Title: adenylate kinase (CHLRE_06g249900v5) in Chlamydomonas reinhardtii [A8HYW3]

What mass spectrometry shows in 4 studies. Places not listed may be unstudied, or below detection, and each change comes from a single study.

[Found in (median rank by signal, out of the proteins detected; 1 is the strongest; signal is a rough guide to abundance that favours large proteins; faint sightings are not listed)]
* cultured cells — rank 4500 of 9200 (2 studies, 3600 to 5500)

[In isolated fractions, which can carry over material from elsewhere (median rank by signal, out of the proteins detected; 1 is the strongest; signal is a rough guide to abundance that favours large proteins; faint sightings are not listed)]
* cultured cells, cilia — rank 140 of 820 (1 study)
* cilia — rank 250 of 1100 (1 study)